Ftl1l5 Ferritin in Rattus norvegicus [M0R6L9]

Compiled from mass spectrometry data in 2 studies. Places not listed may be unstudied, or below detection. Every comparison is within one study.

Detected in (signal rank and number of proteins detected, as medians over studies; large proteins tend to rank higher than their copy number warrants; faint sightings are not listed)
• liver microtissues — no. 110 of 880 (1 study)
• cerebral cortex — no. 1200 of 3900 (1 study)

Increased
• MCAO with 14 days reperfusion vs sham [right cerebral cortex of adult rats]: 2.6x (n=4)